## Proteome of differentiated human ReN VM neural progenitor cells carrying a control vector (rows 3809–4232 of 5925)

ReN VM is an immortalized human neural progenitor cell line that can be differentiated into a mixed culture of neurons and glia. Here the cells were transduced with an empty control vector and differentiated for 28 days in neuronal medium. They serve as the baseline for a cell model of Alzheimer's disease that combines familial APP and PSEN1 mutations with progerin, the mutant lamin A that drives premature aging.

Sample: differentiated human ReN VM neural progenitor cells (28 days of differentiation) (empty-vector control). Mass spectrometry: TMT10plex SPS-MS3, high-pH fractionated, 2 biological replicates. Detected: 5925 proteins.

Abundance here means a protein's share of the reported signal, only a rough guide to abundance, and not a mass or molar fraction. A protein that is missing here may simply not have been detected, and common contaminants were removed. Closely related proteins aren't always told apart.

| symbol | amount (ppm) | detected in |
| --- | --- | --- |
| PRKACA | 27 | 2/2 |
| HIF1AN | 27 | 2/2 |
| ASPSCR1 | 27 | 2/2 |
| MTRES1 | 27 | 2/2 |
| UBTD2 | 27 | 2/2 |
| PALM2AKAP2 | 26 | 2/2 |
| SNX9 | 26 | 2/2 |
| WASF1 | 26 | 2/2 |
| NOTCH1 | 26 | 2/2 |
| KLHL25 | 26 | 2/2 |
| CYB5D2 | 26 | 1/2 |
| GRAMD4 | 26 | 1/2 |
| ARHGEF40 | 26 | 2/2 |
| PEX3 | 26 | 2/2 |
| ERCC2 | 26 | 2/2 |
| NIBAN1 | 26 | 2/2 |
| PAWR | 26 | 2/2 |
| CDKN2AIPNL | 26 | 1/2 |
| ADA | 26 | 2/2 |
| MRPL14 | 26 | 2/2 |
| PITPNC1 | 26 | 1/2 |
| ORMDL1 | 26 | 1/2 |
| BABAM2 | 26 | 2/2 |
| UAP1L1 | 26 | 2/2 |
| STRN3 | 26 | 2/2 |
| LARP4 | 26 | 2/2 |
| CNOT10 | 26 | 2/2 |
| STK38 | 26 | 2/2 |
| FXR2 | 26 | 2/2 |
| FBXL18 | 26 | 2/2 |
| PPM1L | 26 | 2/2 |
| ERMP1 | 26 | 2/2 |
| RABEPK | 26 | 2/2 |
| NEDD1 | 26 | 2/2 |
| PPWD1 | 26 | 1/2 |
| DHX38 | 26 | 2/2 |
| MRPL32 | 26 | 2/2 |
| MGST3 | 26 | 2/2 |
| GPC4 | 26 | 1/2 |
| DNMT1 | 26 | 2/2 |
| BCAS3 | 26 | 2/2 |
| CEP97 | 26 | 1/2 |
| NUBP2 | 26 | 2/2 |
| PMF1 | 26 | 1/2 |
| MTCL2 | 26 | 2/2 |
| COL14A1 | 26 | 2/2 |
| COG8 | 26 | 2/2 |
| SNW1 | 26 | 2/2 |
| MOV10 | 26 | 2/2 |
| GEMIN7 | 26 | 1/2 |
| ANAPC4 | 26 | 2/2 |
| HSF1 | 26 | 1/2 |
| UCK2 | 26 | 1/2 |
| ANKHD1 | 26 | 2/2 |
| ARHGEF10 | 26 | 2/2 |
| PTDSS2 | 26 | 2/2 |
| IRF2BP1 | 26 | 2/2 |
| MVP | 26 | 2/2 |
| ATRN | 26 | 2/2 |
| DMXL1 | 26 | 2/2 |
| PPIC | 25 | 2/2 |
| BIRC6 | 25 | 2/2 |
| MON2 | 25 | 2/2 |
| CCNH | 25 | 2/2 |
| RRP1 | 25 | 2/2 |
| CXXC1 | 25 | 1/2 |
| ATP2B2 | 25 | 2/2 |
| EDC3 | 25 | 2/2 |
| GATB | 25 | 2/2 |
| UBA5 | 25 | 2/2 |
| GINS3 | 25 | 2/2 |
| PCM1 | 25 | 2/2 |
| NLRX1 | 25 | 2/2 |
| OTUD6B | 25 | 2/2 |
| ZMYM4 | 25 | 2/2 |
| SNAP25 | 25 | 2/2 |
| EPS8 | 25 | 2/2 |
| HSPA12A | 25 | 2/2 |
| VAMP4 | 25 | 1/2 |
| ARL10 | 25 | 2/2 |
| SLC25A29 | 25 | 2/2 |
| PLXNA1 | 25 | 2/2 |
| ARFGEF2 | 25 | 2/2 |
| MCC | 25 | 2/2 |
| STK33 | 25 | 1/2 |
| CAMK2B | 25 | 2/2 |
| MEPCE | 25 | 2/2 |
| YIPF3 | 25 | 2/2 |
| ACADS | 25 | 2/2 |
| STARD7 | 25 | 2/2 |
| SPATS2L | 25 | 1/2 |
| HAX1 | 25 | 2/2 |
| SBF2 | 25 | 2/2 |
| GNPTG | 25 | 2/2 |
| CRLF3 | 25 | 2/2 |
| WIPI2 | 25 | 2/2 |
| PCF11 | 25 | 1/2 |
| VPS37B | 25 | 2/2 |
| PAPSS2 | 25 | 1/2 |
| PSME4 | 25 | 2/2 |
| GID8 | 25 | 2/2 |
| SYS1 | 25 | 1/2 |
| LRBA | 25 | 2/2 |
| TMTC4 | 25 | 2/2 |
| CPSF2 | 25 | 2/2 |
| WDR81 | 25 | 2/2 |
| NKRF | 25 | 2/2 |
| SIRT1 | 25 | 1/2 |
| AMDHD2 | 25 | 2/2 |
| MICU1 | 25 | 1/2 |
| SUMF2 | 25 | 2/2 |
| VEZT | 25 | 2/2 |
| DOCK4 | 25 | 2/2 |
| IFT88 | 25 | 2/2 |
| TMEM181 | 25 | 1/2 |
| SETD7 | 25 | 2/2 |
| GTPBP10 | 25 | 1/2 |
| KCTD21 | 24 | 2/2 |
| NTMT1 | 24 | 2/2 |
| TBC1D7 | 24 | 1/2 |
| C11orf98 | 24 | 1/2 |
| YEATS4 | 24 | 2/2 |
| PPP6R1 | 24 | 2/2 |
| TCEA2 | 24 | 1/2 |
| TVP23C | 24 | 1/2 |
| LSM14B | 24 | 1/2 |
| RALBP1 | 24 | 2/2 |
| PDLIM3 | 24 | 1/2 |
| COLGALT2 | 24 | 2/2 |
| SESN2 | 24 | 2/2 |
| CSTF2 | 24 | 2/2 |
| IPO13 | 24 | 2/2 |
| MINDY2 | 24 | 1/2 |
| SNAP91 | 24 | 1/2 |
| SLC35F1 | 24 | 2/2 |
| FOXRED1 | 24 | 2/2 |
| MOCS3 | 24 | 2/2 |
| GAB1 | 24 | 2/2 |
| GHDC | 24 | 2/2 |
| NSUN4 | 24 | 1/2 |
| MED22 | 24 | 1/2 |
| SLX9 | 24 | 2/2 |
| TRADD | 24 | 2/2 |
| CNOT7 | 24 | 2/2 |
| VPS39 | 24 | 2/2 |
| ABLIM1 | 24 | 1/2 |
| PPFIA1 | 24 | 1/2 |
| C1GALT1 | 24 | 2/2 |
| SSNA1 | 24 | 1/2 |
| BAIAP2 | 24 | 1/2 |
| UBR1 | 24 | 2/2 |
| NUDT4B | 24 | 1/2 |
| SYN1 | 24 | 2/2 |
| DDX18 | 24 | 2/2 |
| STK24 | 24 | 2/2 |
| DPCD | 24 | 2/2 |
| PHKA1 | 24 | 2/2 |
| COMMD5 | 24 | 2/2 |
| CAMK1 | 24 | 2/2 |
| APAF1 | 24 | 1/2 |
| NFKB2 | 24 | 2/2 |
| SFXN2 | 24 | 1/2 |
| SIRT5 | 24 | 2/2 |
| GK | 24 | 2/2 |
| KHDRBS3 | 24 | 1/2 |
| IGFBP2 | 24 | 2/2 |
| UBE2J2 | 24 | 1/2 |
| SPG11 | 24 | 1/2 |
| PPP2R5C | 24 | 2/2 |
| RAB36 | 24 | 2/2 |
| WDR11 | 24 | 2/2 |
| VASP | 24 | 2/2 |
| MEX3A | 24 | 2/2 |
| TMX4 | 24 | 2/2 |
| RBM33 | 24 | 2/2 |
| ATG101 | 24 | 1/2 |
| AIDA | 24 | 2/2 |
| TUSC3 | 24 | 1/2 |
| ATP11C | 24 | 2/2 |
| ZNF219 | 23 | 1/2 |
| MX1 | 23 | 1/2 |
| WDR45B | 23 | 1/2 |
| KIFAP3 | 23 | 2/2 |
| SLC38A10 | 23 | 1/2 |
| CWC27 | 23 | 2/2 |
| TAF7 | 23 | 2/2 |
| DOCK10 | 23 | 1/2 |
| INTS14 | 23 | 2/2 |
| CDK9 | 23 | 1/2 |
| ARRB2 | 23 | 2/2 |
| PPIL2 | 23 | 2/2 |
| PDZD8 | 23 | 2/2 |
| INPP4A | 23 | 2/2 |
| PIK3C3 | 23 | 2/2 |
| ADCY8 | 23 | 2/2 |
| ELMO1 | 23 | 2/2 |
| PNO1 | 23 | 2/2 |
| TDP2 | 23 | 2/2 |
| NUP35 | 23 | 2/2 |
| ROCK1 | 23 | 2/2 |
| LEO1 | 23 | 2/2 |
| ERAL1 | 23 | 2/2 |
| FCSK | 23 | 2/2 |
| SURF1 | 23 | 2/2 |
| MLH1 | 23 | 2/2 |
| CPNE5 | 23 | 2/2 |
| PRPF38B | 23 | 1/2 |
| ARHGAP12 | 23 | 2/2 |
| SORBS2 | 23 | 2/2 |
| TMEM165 | 23 | 2/2 |
| DPY30 | 23 | 1/2 |
| CDK17 | 23 | 2/2 |
| ZNF66 | 23 | 1/2 |
| GRN | 23 | 2/2 |
| SLC18B1 | 23 | 2/2 |
| CBARP | 23 | 2/2 |
| GTF2A2 | 23 | 2/2 |
| CLYBL | 23 | 2/2 |
| EIF2AK4 | 23 | 2/2 |
| GYPC | 23 | 2/2 |
| TOM1L1 | 23 | 1/2 |
| FAT1 | 23 | 2/2 |
| ENOSF1 | 23 | 1/2 |
| ARAP1 | 23 | 2/2 |
| JPT1 | 23 | 2/2 |
| SPTLC2 | 22 | 2/2 |
| NDC1 | 22 | 1/2 |
| SNCAIP | 22 | 2/2 |
| ORC4 | 22 | 1/2 |
| TOM1L2 | 22 | 2/2 |
| ARMC9 | 22 | 2/2 |
| SPPL2B | 22 | 1/2 |
| PTK2 | 22 | 2/2 |
| SCRN2 | 22 | 2/2 |
| RCC1L | 22 | 2/2 |
| NAPB | 22 | 2/2 |
| MBD3 | 22 | 2/2 |
| FNDC3B | 22 | 2/2 |
| PIKFYVE | 22 | 1/2 |
| WDR91 | 22 | 1/2 |
| EHD2 | 22 | 2/2 |
| SSU72 | 22 | 2/2 |
| FEZ1 | 22 | 2/2 |
| ZNG1B | 22 | 2/2 |
| TUBGCP4 | 22 | 2/2 |
| AAAS | 22 | 1/2 |
| QRICH1 | 22 | 2/2 |
| SMARCD3 | 22 | 2/2 |
| PRP4K | 22 | 2/2 |
| VWA5A | 22 | 1/2 |
| CEMIP2 | 22 | 1/2 |
| NBN | 22 | 2/2 |
| PDE4B | 22 | 2/2 |
| ARHGEF18 | 22 | 2/2 |
| SMCHD1 | 22 | 2/2 |
| HECTD3 | 22 | 2/2 |
| TMEM106B | 22 | 2/2 |
| PITPNM1 | 22 | 2/2 |
| TCP11L1 | 22 | 2/2 |
| GJA1 | 22 | 2/2 |
| MYCBP | 22 | 1/2 |
| PRR36 | 22 | 2/2 |
| C19orf53 | 22 | 1/2 |
| WDR55 | 22 | 2/2 |
| PPP1R10 | 22 | 1/2 |
| NAA25 | 22 | 2/2 |
| PRKCE | 22 | 2/2 |
| NFKB1 | 22 | 2/2 |
| MACROH2A1 | 22 | 2/2 |
| EHD4 | 22 | 2/2 |
| SSH3 | 22 | 1/2 |
| ZCCHC8 | 22 | 2/2 |
| MVB12B | 22 | 2/2 |
| TMLHE | 22 | 1/2 |
| SEPSECS | 22 | 1/2 |
| TTC5 | 22 | 2/2 |
| UCK1 | 22 | 1/2 |
| SMARCAD1 | 22 | 2/2 |
| TYSND1 | 22 | 2/2 |
| FANCI | 22 | 2/2 |
| BICD2 | 22 | 2/2 |
| PDPK1 | 22 | 2/2 |
| PDE4DIP | 22 | 1/2 |
| MINDY3 | 22 | 2/2 |
| ZNF24 | 22 | 2/2 |
| CCNK | 22 | 2/2 |
| PGRMC1 | 22 | 2/2 |
| IFRD1 | 22 | 1/2 |
| RRAGB | 22 | 1/2 |
| PDRG1 | 22 | 2/2 |
| CFAP418 | 22 | 2/2 |
| DPF3 | 22 | 2/2 |
| RNF31 | 22 | 2/2 |
| RASA1 | 22 | 2/2 |
| RAB22A | 21 | 1/2 |
| PCNP | 21 | 1/2 |
| GNB5 | 21 | 2/2 |
| TYW1 | 21 | 2/2 |
| CHP1 | 21 | 2/2 |
| PACS1 | 21 | 2/2 |
| POP1 | 21 | 2/2 |
| DENND1A | 21 | 2/2 |
| URB1 | 21 | 2/2 |
| SOWAHC | 21 | 2/2 |
| GALNT10 | 21 | 2/2 |
| RAB11A | 21 | 2/2 |
| GDPGP1 | 21 | 1/2 |
| TECPR1 | 21 | 2/2 |
| MTR | 21 | 2/2 |
| DNAJB12 | 21 | 2/2 |
| NDRG3 | 21 | 2/2 |
| TRIM56 | 21 | 2/2 |
| NEK6 | 21 | 2/2 |
| SAAL1 | 21 | 2/2 |
| CACUL1 | 21 | 1/2 |
| RBBP6 | 21 | 1/2 |
| GRIA2 | 21 | 2/2 |
| EXTL3 | 21 | 2/2 |
| COL11A1 | 21 | 2/2 |
| KATNAL1 | 21 | 2/2 |
| DNAJB4 | 21 | 2/2 |
| YBEY | 21 | 1/2 |
| CHDH | 21 | 2/2 |
| EGLN1 | 21 | 1/2 |
| DYM | 21 | 2/2 |
| YIF1B | 21 | 2/2 |
| PPP4R2 | 21 | 2/2 |
| MARK3 | 21 | 2/2 |
| QRSL1 | 21 | 2/2 |
| UBE2G2 | 21 | 2/2 |
| CTCF | 21 | 2/2 |
| FBXW9 | 21 | 2/2 |
| EEFSEC | 21 | 2/2 |
| PQBP1 | 21 | 2/2 |
| HS2ST1 | 21 | 1/2 |
| CD2BP2 | 21 | 2/2 |
| NOTCH2 | 21 | 2/2 |
| MGME1 | 21 | 1/2 |
| PXN | 21 | 2/2 |
| PHF3 | 21 | 2/2 |
| RAPGEF2 | 21 | 2/2 |
| YTHDF2 | 21 | 1/2 |
| IQSEC1 | 21 | 2/2 |
| STX18 | 21 | 1/2 |
| SFT2D2 | 21 | 1/2 |
| MTMR6 | 21 | 1/2 |
| THTPA | 21 | 2/2 |
| ANKLE2 | 21 | 2/2 |
| TTC17 | 21 | 1/2 |
| AAK1 | 21 | 2/2 |
| BRF1 | 21 | 1/2 |
| CRACD | 21 | 2/2 |
| ABTB2 | 21 | 2/2 |
| ANO8 | 21 | 2/2 |
| HPDL | 20 | 2/2 |
| MAGED4 | 20 | 1/2 |
| NOP16 | 20 | 1/2 |
| TATDN3 | 20 | 2/2 |
| MYO10 | 20 | 1/2 |
| AKT3 | 20 | 1/2 |
| URI1 | 20 | 2/2 |
| SERF2 | 20 | 1/2 |
| ZEB1 | 20 | 1/2 |
| RETREG2 | 20 | 2/2 |
| ZMYM3 | 20 | 2/2 |
| MRM1 | 20 | 2/2 |
| AHCYL2 | 20 | 2/2 |
| RNF114 | 20 | 2/2 |
| FGD4 | 20 | 2/2 |
| KPNA2 | 20 | 2/2 |
| CAMSAP2 | 20 | 2/2 |
| KTI12 | 20 | 2/2 |
| DCAF11 | 20 | 1/2 |
| FHIP2A | 20 | 2/2 |
| HAGHL | 20 | 1/2 |
| MCFD2 | 20 | 2/2 |
| C1orf198 | 20 | 2/2 |
| MCF2L | 20 | 2/2 |
| RHOQ | 20 | 1/2 |
| PEX1 | 20 | 2/2 |
| CGREF1 | 20 | 1/2 |
| PIP4K2A | 20 | 2/2 |
| FRY | 20 | 1/2 |
| GSTCD | 20 | 2/2 |
| TMEM263 | 20 | 2/2 |
| SPIN1 | 20 | 1/2 |
| MCL1 | 20 | 2/2 |
| OVCA2 | 20 | 2/2 |
| SCAF1 | 20 | 2/2 |
| MEMO1 | 20 | 1/2 |
| COMMD4 | 20 | 1/2 |
| GSTM4 | 20 | 1/2 |
| INTS5 | 20 | 2/2 |
| NFXL1 | 20 | 2/2 |
| PHLPP1 | 20 | 1/2 |
| WDR33 | 20 | 1/2 |
| RAB3A | 20 | 1/2 |
| TEAD1 | 20 | 1/2 |
| OGDHL | 20 | 2/2 |
| GNL3 | 20 | 2/2 |
| SCOC | 20 | 1/2 |
| ISOC2 | 20 | 2/2 |
| ZNF512 | 20 | 1/2 |
| GTF2E1 | 20 | 2/2 |
| HEATR1 | 20 | 2/2 |
| SHPK | 20 | 2/2 |
| NUDT16 | 20 | 2/2 |
| BMERB1 | 20 | 1/2 |
| UQCC4 | 20 | 2/2 |
| ARFGAP3 | 20 | 1/2 |
| SRGAP1 | 20 | 2/2 |
| TRMT6 | 20 | 1/2 |
| TCF12 | 20 | 1/2 |
| PLXDC2 | 20 | 1/2 |
| TRIM65 | 20 | 2/2 |
| MSH3 | 20 | 2/2 |
| SSBP4 | 19 | 1/2 |
| POLD1 | 19 | 2/2 |
| TMEM222 | 19 | 2/2 |
| ASCC2 | 19 | 2/2 |
| PJA2 | 19 | 2/2 |
| TRIM16 | 19 | 2/2 |
| O00370 | 19 | 1/2 |
| GDPD2 | 19 | 1/2 |